## ARHGAP24 Rho GTPase-activating protein 24, Homo sapiens

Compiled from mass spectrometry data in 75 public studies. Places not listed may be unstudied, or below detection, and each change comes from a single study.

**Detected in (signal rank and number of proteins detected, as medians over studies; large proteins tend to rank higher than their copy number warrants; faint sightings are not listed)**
- OCI-Ly1 cells: no. 1300 of 7900 (1 study)
- fibroblasts (Homo sapiens with Murine respirovirus): no. 2100 of 7300 (1 study)
- cardiac organoids: no. 2200 of 6600 (1 study)
- chronic lymphocytic leukemia cells: no. 1700 of 3800 (3 studies, 1700 to 2500)
- coronary artery endothelial cells: no. 2000 of 4800 (2 studies, 1100 to 2900)
- mesenchymal stem cells: no. 2300 of 6300 (1 study)
- RC-K8 cells: no. 2700 of 7800 (1 study)
- HFFF-TERT fibroblasts (Homo sapiens with human cytomegalovirus): no. 2400 of 5800 (1 study)
- mesangial cells: no. 2800 of 6800 (1 study)
- kidney cortex: no. 2700 of 6200 (1 study)
- skin fibroblasts: no. 2800 of 6400 (2 studies, 2300 to 3300)
- aortic endothelial cells: no. 3300 of 8600 (1 study)
- synovial membrane: no. 3000 of 7000 (1 study)
- renal proximal tubular epithelial cells (Homo sapiens with BK polyomavirus): no. 2900 of 6400 (1 study)
- midbrain organoids: no. 2900 of 6300 (1 study)
- lung endothelial cells: no. 3500 of 8500 (1 study)
- brain endothelial cells: no. 3500 of 8500 (1 study)
- renal proximal tubular epithelial cells: no. 3100 of 6400 (1 study)
- kidney endothelial cells: no. 3500 of 8500 (1 study)
- hESC-derived organoids: no. 3200 of 7200 (1 study)
- fibroblasts: no. 3300 of 7000 (2 studies, 2200 to 4400)
- aortic smooth muscle cells: no. 2800 of 5300 (1 study)
- HFFF-TERT fibroblasts (Homo sapiens with Vaccinia virus): no. 3300 of 6900 (2 studies, 3000 to 3600)
- kidney tubulointerstitium: no. 3300 of 6800 (1 study)
- heart left ventricle: no. 3000 of 5500 (1 study)
- HUVEC: no. 3300 of 6500 (3 studies, 2300 to 5000)
- blood outgrowth endothelial cells: no. 3800 of 8300 (1 study)
- EA.hy926 cells: no. 3700 of 7900 (2 studies, 2800 to 4600)
- anterior lens capsule: no. 3100 of 5500 (1 study)
- HFFF-TERT fibroblasts: no. 3500 of 6900 (2 studies, 3000 to 4000)
- kidney: no. 3100 of 5400 (2 studies, 2600 to 3700)
- soleus muscle: no. 3200 of 5800 (1 study)
- cardiac endothelial cells: no. 4000 of 8400 (1 study)
- dermal fibroblasts: no. 3800 of 7200 (2 studies, 2800 to 4900)
- iPSC-derived endothelial cells: no. 3700 of 6700 (1 study)
- liver spheroids: no. 3500 of 5900 (1 study)
- bone marrow mesenchymal stem cells: no. 4000 of 7100 (1 study)
- endothelial colony forming cells: no. 4400 of 8300 (1 study)
- liver endothelial cells: no. 4500 of 8400 (1 study)
- A549 cells: no. 4400 of 7900 (1 study)
- cultured adipocytes: no. 3900 of 6000 (1 study)
- MDA-MB-468 cells: no. 5200 of 11000 (1 study)
- placenta barrier model: no. 4400 of 7000 (1 study)
- BJ-5ta cells: no. 4300 of 6400 (1 study)
- pericytes (Homo sapiens with Severe acute respiratory syndrome coronavirus 2): no. 4400 of 6500 (1 study)
- cholangiocytes: no. 4700 of 7500 (1 study)
- pericytes (Homo sapiens with Human immunodeficiency virus 1 with Severe acute respiratory syndrome coronavirus 2): no. 4400 of 6500 (1 study)
- HFFF-TERT fibroblasts (Homo sapiens with Human betaherpesvirus 5): no. 4300 of 6200 (1 study)
- pericytes: no. 4400 of 6500 (1 study)
- osteoblasts: no. 4600 of 7100 (1 study)
- kidney tubular epithelial cells: no. 5600 of 9200 (1 study)
- foreskin fibroblasts: no. 5600 of 8800 (1 study)
- PC-3 cells: no. 5700 of 9000 (1 study)
- embryoid bodies: no. 5700 of 8900 (1 study)
- iPSC-derived macrophages: no. 6000 of 9100 (1 study)
- D283 Med cells: no. 6600 of 9600 (1 study)
- 1321N1 cells: no. 7500 of 11000 (1 study)

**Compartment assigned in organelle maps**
- cytosol: NCI-H1975 cells

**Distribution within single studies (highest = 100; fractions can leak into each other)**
- MCF7 cells 100, HCC70 cells 87, BT-549 cells 85, HCC1187 cells 70, down to HCC1937 cells 44
- CAL-51 cells 100, HCC1419 cells 68, SUM149PT cells 67, MCF7 cells 64, down to T47D cells 27
- HUVEC 100, iPSC-derived endothelial cells 35
- MOLM-16 cells 100, NOMO-1 cells 16

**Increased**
- human 1BR3-hTERT immortalized fibroblasts | 6 Gy irradiation (48 h) vs untreated, in PBRM1 knockout cells | 1.3x (n=2)
- embryoid bodies differentiated from human hi12 iPSCs vs human hi12 induced pluripotent stem cells | embryoid bodies vs iPSCs | 3.5x (n=3)
- embryoid bodies differentiated from human H9 embryonic stem cells vs human H9 embryonic stem cells | embryoid body differentiation vs undifferentiated stem cells | 1.3x (n=3)
- embryoid bodies differentiated from human HS980 embryonic stem cells vs human HS980 embryonic stem cells | embryoid body differentiation vs undifferentiated stem cells | 1.7x (n=3)
- NP-40-insoluble fraction of human IMR90 lung fibroblasts | replicative senescent vs proliferative, both ATP-supplemented | 1.5x (n=4)
- proliferative early-passage human IMR90 lung fibroblasts | hydrogen peroxide (2 h, lysed 24 h later) vs untreated | 1.9x (n=3)
- human iPSC-derived endothelial cells vs human induced pluripotent stem cells | iPSC-derived endothelial cells (day 21) vs undifferentiated iPSCs | quantified only in iEC (n=3)
- human JMSU1 bladder cancer cells | erdafitinib-resistant vs parental | 1.9x (n=3)
- human MDA-MB-231 breast cancer cells | palbociclib (7 days) vs DMSO, in serum-containing medium | 1.8x (n=2)
- human MDA-MB-231 breast cancer cells | palbociclib (7 days) vs DMSO, serum-free medium for the last 24 h | 1.8x (n=3)
- human PC3 prostate cancer cells vs human RWPE-1 benign prostate epithelial cells | PC3 prostate cancer cells vs benign RWPE-1 cells, both in MEM | 2.4x (n=3)
- human RC-K8 lymphoma cell clones | ZNF217 knockout vs wild type | 1.5x (n=4)
- in vitro differentiated human SGBS adipocytes | 10 µM TBBPA vs DMSO (8 days) | 1.6x (n=4)
- primary human umbilical vein endothelial cells (HUVEC) | 1 mM glyoxal (48 h) vs untreated | 2.1x (n=4)

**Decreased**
- adrenal gland tissue from children | adrenocortical tumour vs normal adrenal tissue | 1.7x (n=32)
- human ASC/TERT1 adipose-derived mesenchymal stem cells carrying a control shRNA vector | osteogenic induction for 14 days vs growth medium (day 0), control shRNA cells | 1.8x (n=3)
- primary B cells isolated from human peripheral blood and cultured | EBV infection (2 days) vs uninfected | 1.5x (n=3)
- primary B cells isolated from human peripheral blood and cultured | EBV infection (4 days) vs uninfected | 3.3x (n=3)
- primary B cells isolated from human peripheral blood and cultured | EBV infection (7 days) vs uninfected | 3.5x (n=3)
- primary B cells isolated from human peripheral blood and cultured | EBV infection (14 days) vs uninfected | 4.9x (n=3)
- primary B cells isolated from human peripheral blood and cultured | EBV infection (28 days) vs uninfected | 8x (n=3)
- primary chronic lymphocytic leukemia B cells from peripheral blood of patients, cultured ex vivo | 96 h after BCR stimulation vs before stimulation | 2x (n=6)
- human induced pluripotent stem cells 201B7 vs human dermal fibroblasts HDF1388 in culture | iPSC 201B7 vs parental dermal fibroblasts | quantified only in Fibroblasts (n=3)
- human MDA-MB-231 breast cancer cells | WEHI-092 (10 µM, 24 h) vs DMSO | 1.5x (n=5)
- human MDA-MB-231 breast cancer cells | WEHI-092 (24 h) vs DMSO | 1.5x (n=5)

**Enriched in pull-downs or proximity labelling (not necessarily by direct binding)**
- co-immunoprecipitations from human A549-ACE2 cells | anti-SND1 pull-down vs IgG, uninfected cells | 2.5x (n=2)
- streptavidin pull-downs of biotinylated proteins from human MRC-5/hTERT lung fibroblasts expressing TurboID fusions | TYK2-TurboID vs TurboID-GFP-NES, both with IFN-α2 for 20 min | quantified only in TYK2 20 min (n=3)

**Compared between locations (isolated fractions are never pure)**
- Homo sapiens | HUVECs vs iPSCs | quantified only in HUVEC (n=3)

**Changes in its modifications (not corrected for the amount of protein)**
- S369 phosphorylation (Q8N264): human BL-2 Burkitt lymphoma cells | 30 min anti-IgM stimulation vs unstimulated, both with DMSO solvent | 2.4x lower (n=2)
- S385 phosphorylation (Q8N264): human BL-2 Burkitt lymphoma cells | 30 min anti-IgM stimulation vs unstimulated, both with DMSO solvent | 2x higher (n=2)
- S396 phosphorylation (Q8N264): human BL-2 Burkitt lymphoma cells | 30 min anti-IgM stimulation vs unstimulated, both with DMSO solvent | 1.7x lower (n=2)
- S398 phosphorylation (Q8N264): human BL-2 Burkitt lymphoma cells | 30 min anti-IgM stimulation vs unstimulated, both with DMSO solvent | 1.5x lower (n=2)
- S398 phosphorylation (Q8N264): human cardiac myocytes (HCM) in culture | 10% serum (10 min) vs untreated | 2x lower (n=4)
- S415 phosphorylation (Q8N264): human cardiac myocytes (HCM) in culture | 10% serum (10 min) vs untreated | 1.6x lower (n=4)
- S415 phosphorylation (Q8N264): human NCI-H358 lung cancer cells | MRTX1257 (24 h) vs DMSO | 2.5x higher (n=4)
- S415 phosphorylation (Q8N264): human RC-K8 lymphoma cell clones | ZNF217 knockout vs wild type | 1.8x higher (n=4)
- S415 phosphorylation (Q8N264): human RPE1 epithelial cells | DYRK1B-SFB overexpression (doxycycline, 36 h) vs DYRK1B control line | 1.5x higher (n=2)
- S415 phosphorylation (Q8N264): human RPE-1 retinal pigment epithelial cells | DYRK1A(WT)-SFB overexpression vs parental | 1.7x higher (n=4)
- S415 phosphorylation (Q8N264): human RPE-1 retinal pigment epithelial cells | kinase-dead DYRK1A(K188R)-SFB vs wild-type DYRK1A-SFB overexpression | 1.9x lower (n=4)
- S530 phosphorylation (Q8N264): human cardiac myocytes (HCM) in culture | 10% serum (10 min) vs untreated | 2x higher (n=4)
- S625 phosphorylation (Q8N264): human cardiac myocytes (HCM) in culture | 10% serum (10 min) vs untreated | 76x higher (n=4)
- S625 phosphorylation (Q8N264): human DLD-1 cells | 10% serum (10 min) vs untreated | 20x higher (n=4)
- T451 phosphorylation (Q8N264): human BL-2 Burkitt lymphoma cells | 30 min anti-IgM stimulation vs unstimulated, both with DMSO solvent | 2x lower (n=2)
- T452 phosphorylation (Q8N264): human coronary artery endothelial cells in culture | VEGFA (15 min) vs untreated | 2x lower (n=4)
- T452 and/or S456 phosphorylation (Q8N264): human foreskin fibroblast HFF-1 cells | monkeypox virus infection (12 h) vs mock | 2.1x lower (n=5)